Title: GLH-binding kinase 1 (kgb-1) in Caenorhabditis elegans [O44408]

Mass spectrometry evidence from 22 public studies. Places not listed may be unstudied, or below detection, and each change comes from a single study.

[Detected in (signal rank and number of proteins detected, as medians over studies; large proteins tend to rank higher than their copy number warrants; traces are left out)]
• young adult; #1400 of 5200 (2 studies, 1200 to 1700)
• L4 larva; #1600 of 6000 (1 study)
• whole animal; #1600 of 5500 (2 studies, 1500 to 1800)
• larva; #1300 of 3300 (1 study)
• dauer larva; #1400 of 3100 (1 study)
• whole organism; #1700 of 4100 (6 studies, 1500 to 2500)
• whole body; #2200 of 5100 (7 studies, 1200 to 2700)
• gravid adult; #2200 of 3400 (1 study)

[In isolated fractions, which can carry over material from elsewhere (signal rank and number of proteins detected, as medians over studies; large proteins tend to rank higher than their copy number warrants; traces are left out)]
• whole-animal lysate, insoluble fraction; #460 of 2700 (1 study)
• whole-animal lysate, soluble fraction; #1000 of 4000 (1 study)

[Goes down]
• soluble fraction of lysate from non-synchronized hsp-17 deletion Caenorhabditis elegans heated at 37 °C; added Sip1 vs no added chaperone: 1.7x (n=4)

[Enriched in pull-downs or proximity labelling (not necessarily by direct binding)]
• GFP-Trap pull-downs from Caenorhabditis elegans; GCN-1 pull-down vs N2 control: 2.1x (n=3)
• TurboID proximity-labelling pull-downs from adult Caenorhabditis elegans; TurboID::NPP-14 pull-down vs TurboID::PIE-1 3'UTR control: 2.4x (n=3)